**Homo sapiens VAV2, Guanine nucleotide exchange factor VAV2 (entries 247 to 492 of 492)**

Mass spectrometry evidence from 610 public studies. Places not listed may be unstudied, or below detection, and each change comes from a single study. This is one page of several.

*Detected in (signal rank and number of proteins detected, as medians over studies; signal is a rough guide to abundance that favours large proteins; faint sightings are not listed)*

- pancreatic stroma  #2700 of 5300 (1 study)
- dermal fibroblasts  #2900 of 6100 (4 studies, 2300 to 4700)
- H441 cells  #3300 of 7700 (2 studies, 3200 to 3400)
- bone marrow mesenchymal stem cells  #3200 of 7100 (1 study)
- H1299 cells  #3200 of 7300 (3 studies, 2600 to 4800)
- NCI-H1975 cells  #3400 of 7900 (1 study)
- melanoma  #3200 of 7300 (1 study)
- JeKo-1 cells  #2800 of 5500 (1 study)
- glioblastoma cells  #3300 of 7200 (3 studies, 1700 to 5000)
- HEK293T cells  #3300 of 7300 (14 studies, middle half 2700 to 4300)
- midbrain organoids  #3000 of 6300 (1 study)
- tumor  #3000 of 6200 (1 study)
- Ewing sarcoma cells  #3300 of 7300 (1 study)
- HMy2.C1R cells  #3400 of 7700 (1 study)
- SNU-423 cells  #3200 of 6600 (1 study)
- LNCaP cells  #3100 of 6300 (5 studies, 840 to 4300)
- jejunal mucosa  #3100 of 6400 (1 study)
- pancreatic cancer cells  #3300 of 7000 (2 studies, 2800 to 3800)
- HPAF-II cells  #2800 of 4900 (1 study)
- embryonic stem cells  #3400 of 7200 (5 studies, 1500 to 4600)
- skin tumor  #3200 of 6500 (1 study)
- MDA-MB-468 cells  #3300 of 6700 (3 studies, 3000 to 3600)
- COR-L24 cells  #3700 of 8500 (1 study)
- tonsil  #2800 of 5000 (1 study)
- KBM-7 cells  #3500 of 7500 (1 study)
- NT2-D1 cells  #2800 of 4800 (1 study)
- hTERT RPE-1 cells  #3600 of 7800 (2 studies, 3000 to 4200)
- lymphoma cell lines  #3900 of 9100 (1 study)
- gastric cancer cell lines  #3500 of 7500 (1 study)
- cortical organoids  #2800 of 4900 (4 studies, 2100 to 3400)
- placenta barrier model  #3400 of 7000 (1 study)
- induced pluripotent stem cells  #3600 of 7800 (11 studies, middle half 3200 to 4400)
- VL-17A cells  #3200 of 6100 (1 study)
- osteoblasts  #3400 of 7100 (1 study)
- breast tumor  #2800 of 4600 (3 studies, 2000 to 3700)
- KGN cells  #2400 of 3500 (1 study)
- HMC3 cells  #3700 of 8100 (2 studies, 2000 to 5400)
- osteosarcoma cells  #3500 of 7100 (1 study)
- NBL-S cells  #2600 of 3900 (1 study)
- synovial membrane  #3400 of 7000 (1 study)
- skin fibroblasts  #2700 of 4100 (2 studies, 2400 to 2900)
- jejunal enteroids  #3400 of 6700 (1 study)
- A549 cells (Homo sapiens with Human adenovirus C serotype 5)  #3100 of 5600 (1 study)
- iPSC-derived astrocytes  #3500 of 6900 (2 studies, 3100 to 3900)
- 22Rv1 cells  #3200 of 6000 (4 studies, 2000 to 4100)
- Calu-3 cells  #3600 of 7400 (2 studies, 2700 to 4500)
- LX-2 cells  #3600 of 7300 (2 studies, 3600 to 3700)
- urothelial tumoroids  #2600 of 3800 (1 study)
- Huh7 cells (Homo sapiens with Severe acute respiratory syndrome coronavirus 2)  #3700 of 7600 (1 study)
- SW620 cells  #3600 of 6800 (3 studies, 2600 to 3600)
- gingival fibroblasts (Homo sapiens with Human alphaherpesvirus 1)  #3100 of 5200 (1 study)
- RCC4 cells  #3500 of 6300 (1 study)
- umbilical vein endothelial cells  #3300 of 5900 (3 studies, 670 to 4200)
- MV4-11 cells  #3700 of 7000 (4 studies, 2300 to 4000)
- SW480 cells  #3800 of 7400 (6 studies, 290 to 5900)
- SK-N-BE(2) cells  #3600 of 6600 (2 studies, 3500 to 3700)
- dermal microvascular endothelial cells  #3600 of 6700 (2 studies, 3300 to 3900)
- U937 cells  #3800 of 7300 (1 study)
- HT-1080 cells  #4000 of 8200 (3 studies, 2600 to 4400)
- JJN-3 cells  #4100 of 8400 (1 study)
- articular chondrocytes  #3800 of 7200 (1 study)
- oral squamous cell carcinoma  #3000 of 4600 (1 study)
- mammary epithelial and breast cancer cell lines  #2900 of 4300 (1 study)
- brain microvascular endothelial cells  #3600 of 6500 (2 studies)
- KCNR cells  #4200 of 8700 (1 study)
- IMR-90 cells  #3900 of 7500 (1 study)
- BLM cells  #3900 of 7700 (1 study)
- colon organoids  #3100 of 4800 (2 studies, 1400 to 4800)
- neural progenitor cells  #3900 of 7300 (3 studies, 2000 to 4000)
- lung tumor  #3700 of 6600 (3 studies, 2100 to 4400)
- cultured breast cell line  #3800 of 6900 (1 study)
- NCI-H929 cells  #4300 of 8500 (1 study)
- MFM223 and MDA-MB-231 cells  #3900 of 6900 (1 study)
- D283 Med cells  #4600 of 9600 (1 study)
- valve interstitial cells  #4100 of 7600 (1 study)
- SK-N-BE(2)-C cells  #3200 of 4700 (1 study)
- head and neck squamous cell carcinoma tumor  #4500 of 9200 (1 study)
- low-grade serous ovarian carcinoma cell lines  #3500 of 5500 (1 study)
- colon goblet cells  #3900 of 6800 (1 study)
- KM12 cells  #3900 of 6700 (1 study)
- T2 cells  #3200 of 4700 (1 study)
- Jurkat cells  #4100 of 7500 (5 studies, 2300 to 5200)
- SEM cells  #4300 of 8100 (1 study)
- SK-MEL-28 cells  #4900 of 11000 (1 study)
- monocyte-derived macrophages  #3600 of 5700 (1 study)
- SK-MEL-147 cells  #4300 of 8000 (1 study)
- U-87 MG cells  #4300 of 7900 (2 studies, 3500 to 5000)
- THP-1 cells  #3700 of 5900 (1 study)
- EA.hy926 cells  #4300 of 7900 (2 studies, 4100 to 4500)
- iPSC-derived retinal pigment epithelium  #4200 of 7600 (1 study)
- SK-N-BE(2) cells (Homo sapiens with Human alphaherpesvirus 3)  #3600 of 5600 (1 study)
- liver metastasis  #4100 of 7000 (1 study)
- QBI-293 cells  #4100 of 7000 (1 study)
- LGG275 astrocytoma cells  #3600 of 5300 (1 study)
- HAP1 cells  #4100 of 7100 (9 studies, middle half 3300 to 4200)
- pericytes  #3900 of 6500 (1 study)
- DKFZ-BT66 cells  #3700 of 5700 (1 study)
- peripheral blood mononuclear cells  #3800 of 5900 (3 studies, 2000 to 4100)
- synovial fibroblasts  #3800 of 6000 (1 study)
- medulloblastoma  #4200 of 7200 (1 study)
- stem cell-derived cerebral organoids  #3700 of 5600 (1 study)
- bone marrow mesenchymal stromal cells  #3800 of 5800 (1 study)
- astrocytes (Homo sapiens with Human immunodeficiency virus 1 with Severe acute respiratory syndrome coronavirus 2)  #3700 of 5600 (1 study)
- HFFF-TERT fibroblasts (Homo sapiens with human cytomegalovirus)  #3800 of 5800 (1 study)
- breast  #3900 of 5900 (1 study)
- pericytes (Homo sapiens with Human immunodeficiency virus 1 with Severe acute respiratory syndrome coronavirus 2)  #4100 of 6500 (1 study)
- colorectal tumor  #4000 of 6100 (3 studies, 2800 to 4100)
- SD-1 cells  #3800 of 5700 (1 study)
- astrocytes (Homo sapiens with Severe acute respiratory syndrome coronavirus 2)  #3800 of 5600 (1 study)
- endothelial colony forming cells  #4700 of 8300 (1 study)
- pericytes (Homo sapiens with Severe acute respiratory syndrome coronavirus 2)  #4200 of 6500 (1 study)
- LPS141 cells  #4200 of 6600 (1 study)
- A549-ACE2 cells (Homo sapiens with Severe acute respiratory syndrome coronavirus 2)  #4100 of 6300 (1 study)
- BJ-5ta cells  #4100 of 6400 (1 study)
- AML cells  #4200 of 6600 (1 study)
- prefrontal cortex  #4800 of 8500 (1 study)
- 293T cells (Homo sapiens with Severe acute respiratory syndrome coronavirus 2)  #4600 of 7600 (1 study)
- 293T cells  #4600 of 7600 (1 study)
- iPSC-derived endothelial cells  #4400 of 6700 (1 study)
- iPSC-derived dopaminergic neurons  #5000 of 8800 (1 study)
- esophagus  #4100 of 6000 (1 study)
- TEX cells  #4400 of 6800 (1 study)
- WM239A cells  #4600 of 7200 (1 study)
- A549-ACE2 cells  #4400 of 6300 (1 study)
- iPSC-derived midbrain dopaminergic neurons  #4600 of 6800 (2 studies, 4100 to 5000)
- cultured cancer cells  #5100 of 8300 (1 study)
- retinal pigment epithelium  #4700 of 7100 (1 study)
- transplanted colon organoids  #4700 of 6700 (1 study)
- white matter  #4700 of 6900 (1 study)
- liver sinusoidal endothelial cells  #4700 of 6800 (1 study)
- 1BR3-hTERT cells  #4900 of 7400 (1 study)
- MEL202 R625G-DEG cells  #5300 of 7900 (1 study)
- T-REx-293 cells  #5700 of 8900 (1 study)
- MAST109 cells  #5700 of 8700 (1 study)
- HEK293 Flp-In cells  #5700 of 8400 (1 study)
- Mast97 cells  #5900 of 8700 (1 study)
- iPSC-derived macrophages  #6100 of 9100 (1 study)
- LS180 cells  #7100 of 11000 (1 study)

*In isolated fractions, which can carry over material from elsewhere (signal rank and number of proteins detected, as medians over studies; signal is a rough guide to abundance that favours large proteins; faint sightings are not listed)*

- JEG-3 cells, extracellular vesicles  #300 of 1600 (1 study)
- HT-1197 cells, amyloid fraction  #430 of 1500 (1 study)
- PC-3 cells, extracellular vesicles  #700 of 3600 (1 study)
- SiHa cells, cytoplasm  #550 of 2200 (1 study)
- fibroblasts, cytosol  #1000 of 6100 (1 study)
- fibroblasts, cytosol (Homo sapiens with Murine respirovirus)  #1000 of 5900 (1 study)
- Man-13 embryonic stem cells, culture medium  #640 of 2300 (1 study)
- foreskin fibroblasts, cytoplasm  #1100 of 5900 (1 study)
- naive pluripotent stem cells, chromatin  #1500 of 5600 (1 study)

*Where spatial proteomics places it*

- cytosol  U2OS cells, HEK293 cells, SGBS preadipocytes, A549 cells

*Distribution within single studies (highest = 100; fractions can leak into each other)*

- thyroid cancer cells 100, kidney cancer cell lines 90, breast cancer cell lines 70, pleura cancer cell lines 70, down to bone cancer cell lines 32
- MCF7 cells 100, HCC1187 cells 83, SK-BR-3 cells 81, LCC2 cells 71, down to HCC1569 cells 52
- MCF7 cells 100, HCC1419 cells 100, BT-20 cells 71, SUM149PT cells 67, down to MDA-MB-157 cells 28
- SUM185PE cells 100, HCC2157 cells 77, MDA-MB-453 cells 55, MDA-MB-231 cells 48, down to MDA-MB-468 cells 34
- RKO cells 100, HT-29 cells 44, induced pluripotent stem cells 39
- TMD5 cells 100, COG-LL-356h cells 82, CCRF-SB cells 80, Kasumi-10 cells 73, down to COG-LL-394h cells 9
- COR-L24 cells 100, SU.86.86 cells 11, KYSE-270 cells 10
- SK-N-AS cells 100, CAL-33 cells 74, HEK293T cells 23, Jurkat cells 19
- HCT116 cells 100, RPE1 cells 69, U2OS cells 57, HEK293T cells 40
- Huh7 cells 100, Hep3B cells 96, PLC/PRF/5 cells 90, HuH-6 cells 87, down to SNU-387 cells 35
- MCF7 cells 100, NCI-H1975 cells 56, BLM cells 38, SK-MEL-147 cells 32, down to Jurkat cells 12
- AsPC-1 cells 100, PANC-1 cells 24, MIA PaCa-2 cells 18, HPAC cells 17, down to Panc 10.05 cells 9
- RKO cells 100, HepG2 cells 83, GAMG cells 68, MCF7 cells 52, down to K562 cells 6
- Huh7 cells 100, Hep3B cells 96, PLC/PRF/5 cells 90, Huh-6 cells 87, down to SNU-387 cells 35
- SK-OV-3 cells 100, KURAMOCHI cells 77, IGROV1 cells 75, CaOV3 cells 71, down to A2780 cells 33
- fractions of neural stem cells: cytosol 100, whole 95, nucleus 34
- NOMO-1 cells 100, MOLM-16 cells 34, K562 cells 29

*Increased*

- RTCB knockout vs non-targeting control, both pre-treated with interferon alpha [human A549 lung adenocarcinoma cells pre-treated with interferon alpha]: quantified only in RTCB KO (n=4)
- TGS1 knockdown vs control shRNA [human acute myeloid leukaemia cells]: 1.5× (n=3)
- 100 µM paraquat (24 h) vs untreated [primary human brain microvascular endothelial cells expanded in culture]: 2.9× (n=3)
- triple-negative breast tumor vs matched adjacent non-tumor tissue [surgically resected breast tissue from patients with triple-negative breast cancer]: 1.7× (n=9)
- SARS-CoV-2 infection (24 h) vs mock [human Calu-3 cells]: 1.5× (n=3)
- development group (neonates and infants) vs children and adults [brain microvessels isolated from post-mortem human cortex]: 18× (n=10)
- colon tumour vs non-tumour mucosa [extracellular vesicles isolated from the interstitium of human colon tissue]: 2.4× (n=10)
- primary colorectal cancer tumour vs normal colon tissue [formalin-fixed paraffin-embedded tissue from colorectal cancer patients]: 1.7× (n=16)
- colorectal cancer vs adenoma [colorectal carcinoma tissue vs colorectal adenoma tissue]: 1.6× (n=30)
- embryoid body differentiation vs undifferentiated stem cells [embryoid bodies differentiated from human HS980 embryonic stem cells vs human HS980 embryonic stem cells]: 1.3× (n=3)
- TGFB1 (10 ng/mL, 48 h) vs untreated [human HCCLM3 hepatocellular carcinoma cells]: 1.7× (n=3)
- 14 days on 3D PDMS scaffolds vs day 0 [CD34-positive hematopoietic stem cells from mobilized peripheral blood of healthy donors, expanded in vitro]: 1.7× (n=4)
- 5 uM alpha-amanitin (24 h) vs DMSO control [secretome (conditioned medium) of human Huh-7 cells]: 2.3× (n=2)
- day 4 vs day 0 of neuronal differentiation [H9 human embryonic stem cells differentiating into induced neurons by NGN2 induction]: 1.7× (n=2)
- day 6 vs day 0 of neuronal differentiation [H9 human embryonic stem cells differentiating into induced neurons by NGN2 induction]: 2× (n=2)
- day 8 vs day 0 of neuronal differentiation [H9 human embryonic stem cells differentiating into induced neurons by NGN2 induction]: 1.9× (n=2)
- day 10 vs day 0 of neuronal differentiation [H9 human embryonic stem cells differentiating into induced neurons by NGN2 induction]: 1.8× (n=2)
- day 12 vs day 0 of neuronal differentiation [H9 human embryonic stem cells differentiating into induced neurons by NGN2 induction]: 1.7× (n=2)
- 9 days of differentiation vs undifferentiated iPSCs [human iPSC-derived NGN2-induced glial-free excitatory neurons (igNeurons) differentiated from iPSCs]: 2× (n=3)
- day 7 of neuronal induction vs undifferentiated iPSCs [human iPSC-derived cells carrying doxycycline-inducible NGN2, cultured feeder-free]: 4.3× (n=3)
- day 14 of neuronal induction vs undifferentiated iPSCs [human iPSC-derived cells carrying doxycycline-inducible NGN2, cultured feeder-free]: 3.9× (n=3)
- TNFα and IL-1β stimulation (14 days) vs unstimulated [small extracellular vesicles from the supernatant of human iPSC-derived astrocytes]: 1.8× (n=5)
- day 17 of differentiation vs day 0 [human induced pluripotent stem cells differentiated into keratinocytes in culture]: 2.7× (n=5)
- day 5 vs day 0 of doxycycline-induced NGN3 differentiation [human NGN3-inducible iPSC-derived neurons (NGN3m line) differentiated in culture]: 2× (n=3)
- day 13 of differentiation vs day 0 iPSCs [human Ff-I01 iPSCs differentiated into hepatocyte-like cells in 2D culture]: 1.3× (n=3)
- apical-out suspension culture vs Matrigel culture, both in differentiation medium for 6 days [human jejunal enteroids derived from adult stem cells]: 1.9× (n=4)
- chronic BRAF-inhibitor resistant vs parental, both DMSO-treated [human K029A melanoma cells]: 2.3× (n=3)
- imatinib-resistant ImR vs parental K562, both drug-free [human K562 chronic myeloid leukemia cells and their imatinib-resistant derivative ImR]: 2.7× (n=4)
- day 15 of differentiation vs day 0, wild type [human LUHMES cells differentiated towards neurons in culture]: 2.1× (n=3)
- TGF-β1 (10 days) vs untreated [human MCF10A cells]: 1.4× (n=2)
- TGF-beta (24 h) vs unstimulated [human NCI-H1975 lung carcinoma cells]: quantified only in H1975 TGF-beta (n=3)
- day 3 vs day 0 of neuronal induction, 2D culture [human ReNcell neural stem cells differentiated into neurons]: 1.4× (n=2)
- day 8 vs day 0 of neuronal induction, 2D culture [human ReNcell neural stem cells differentiated into neurons]: 1.6× (n=2)
- 12 h after enzymatic dissociation vs undissociated monolayer [human induced pluripotent stem cell-derived retinal pigment epithelium monolayers]: 1.4× (n=3)
- 48 h after enzymatic dissociation vs undissociated monolayer [human induced pluripotent stem cell-derived retinal pigment epithelium monolayers]: 1.4× (n=3)
- enlarged cells vs contact-inhibited cells, both in palbociclib for 6 days [human RPE1 cells arrested in G1 with palbociclib]: 1.3× (n=3)
- 10 µM TBBPA vs DMSO (8 days) [in vitro differentiated human SGBS adipocytes]: 1.5× (n=4)
- FT671 vs DMSO, undifferentiated [human SH-SY5Y neuroblastoma cells]: 1.9× (n=3)
- MZ1-resistant vs parental [human SUM159 breast cancer cells]: 1.5× (n=4)
- H2O2 (5 min) vs untreated [chromatin fraction of human U2OS cells]: 4.4× (n=4)
- H2O2 (20 min) vs untreated [chromatin fraction of human U2OS cells]: 3.7× (n=4)

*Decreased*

- term vs second trimester gestation [extracellular vesicles isolated from human amniotic fluid]: 2.2× (n=6)
- EBV infection (2 days) vs uninfected [primary B cells isolated from human peripheral blood and cultured]: 1.8× (n=3)
- EBV infection (4 days) vs uninfected [primary B cells isolated from human peripheral blood and cultured]: 2.2× (n=3)
- EBV infection (7 days) vs uninfected [primary B cells isolated from human peripheral blood and cultured]: 2× (n=3)
- EBV infection (14 days) vs uninfected [primary B cells isolated from human peripheral blood and cultured]: 1.9× (n=3)
- EBV infection (28 days) vs uninfected [primary B cells isolated from human peripheral blood and cultured]: 1.7× (n=3)
- 90 days of differentiation vs undifferentiated stem cells [human neocortex-derived neuroepithelial stem cell cultures]: 2.8× (n=3)
- 120 days of differentiation vs undifferentiated stem cells [human neocortex-derived neuroepithelial stem cell cultures]: 1.9× (n=2)
- invasive carcinoma vs FOXJ1-negative epithelium [laser-microdissected epithelial cells from human fallopian tube lesions and high-grade serous carcinoma]: 1.5× (n=6)
- TIMMDC1 knockout vs wild type [human HEK293T cells]: 1.5× (n=3)
- day 15 vs day 9 of differentiation [human iPSC-derived NGN2-induced glial-free excitatory neurons (igNeurons) differentiated from iPSCs]: 1.6× (n=3)
- day 4 of differentiation vs day 0 iPSCs [human Ff-I01 iPSCs differentiated into hepatocyte-like cells in 2D culture]: 1.7× (n=2)
- day 7 of differentiation vs day 0 iPSCs [human Ff-I01 iPSCs differentiated into hepatocyte-like cells in 2D culture]: 2.3× (n=3)
- day 9 of differentiation vs day 0 iPSCs [human Ff-I01 iPSCs differentiated into hepatocyte-like cells in 2D culture]: 1.5× (n=3)
- hepatocellular carcinoma tumor vs adjacent non-tumor tissue [liver tissue from patients with hepatocellular carcinoma]: 1.5× (n=124)
- squamous cell carcinoma vs adenocarcinoma [primary non-small cell lung tumours from patients]: 2.7× (n=24)
- CAF-induced MDSC vs immature dendritic cells [monocyte-derived myeloid cells from healthy human blood donors]: 2.9× (n=3)
- 5 uM brequinar (24 h) vs DMSO [human PaTu-8902 pancreatic cancer cells]: 1.6× (n=3)
- differentiated vs undifferentiated, wild type [human SH-SY5Y neuroblastoma cells]: 1.7× (n=3)
- retinoic acid in 10% FBS for 6 days vs undifferentiated [human SH-SY5Y neuroblastoma cells]: 1.6× (n=3)
- retinoic acid in 3% FBS for 6 days vs undifferentiated [human SH-SY5Y neuroblastoma cells]: 1.6× (n=3)
- hypospermatogenesis vs obstructive azoospermia with normal spermatogenesis [formalin-fixed paraffin-embedded testis biopsies from men with azoospermia]: 4.3× (n=9)
- Sertoli cell only syndrome vs obstructive azoospermia with normal spermatogenesis [formalin-fixed paraffin-embedded testis biopsies from men with azoospermia]: 9.6× (n=9)
- TBXT-inhibiting DARPin D4 vs control DARPin E3_5, both with non-targeting sgRNA [human UM-Chor1 chordoma cells expressing Cas9]: 1.8× (n=3)
- TBXT-inhibiting DARPin D4 vs control DARPin E3_5, both with IGFBP3 knockout [human UM-Chor1 chordoma cells expressing Cas9]: 1.6× (n=3)
- reconditioning with whole blood vs decellularized [tissue-engineered human veins]: 1.6× (n=15)

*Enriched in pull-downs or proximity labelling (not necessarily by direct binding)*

- p62 pull-down vs IgG control, untreated cells [anti-p62 immunoprecipitates from human A549 cells vs IgG control immunoprecipitates from human A549 cells]: quantified only in p62 IP untreated (n=4)
- Flag-UBL3 pull-down vs Flag-UBL3 C113/114A mutant pull-down [anti-FLAG pull-downs from human MDA-MB-231 cells]: quantified only in Flag-UBL3 (n=3)
- DDR1 pY484 phosphopeptide pull-down vs blocked beads [pull-downs from a mixed lysate of human Jurkat, MCF-7, MV4-11 and SK-N-BE2 cells]: 20× (n=14, technical repeats)
- MFN2 pull-down vs IgG control pull-down, in wild-type cells [anti-MFN2 immunoprecipitations from human MShef11 embryonic stem cells vs anti-IgG control immunoprecipitations from human MShef11 embryonic stem cells]: quantified only in WT MFN2 IP (n=3)

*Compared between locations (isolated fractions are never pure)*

- membrane/organelle fraction vs cytosol, resting cells [Homo sapiens CD4+ T cells]: 3.1× lower (n=3)
- immortalized HCMEC/D3 cells vs primary HBMVEC [Homo sapiens]: 1.7× lower (n=3)
- HCT116 vs HCT15 cells, both with BSA vehicle [Homo sapiens]: 2.8× higher (n=6)
- hepatic stellate cells vs hepatocytes [Homo sapiens]: 5.1× lower (n=3)
- neurites vs somata, wild-type ZNF804A [Homo sapiens iPSC-derived cortical neurons]: 2.2× higher (n=5)
- nucleus vs whole cell input [human neural stem cells]: 2.5× lower (n=4)
- nucleus vs cytosol [human neural stem cells]: 2.7× lower (n=4)
- RKO cells vs iPSCs [Homo sapiens]: 2.5× higher (n=3)

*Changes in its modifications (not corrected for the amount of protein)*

- S576 phosphorylation (P52735): LB-100 (4 µM, 12 h) vs untreated [human SW-480 colorectal adenocarcinoma cells]: 1.5× higher (n=4)
- S663 phosphorylation (P52735): hypoxia and glucose deprivation vs normoxia and glucose-replete [human 5637 bladder cancer cells]: 2.7× higher (n=3)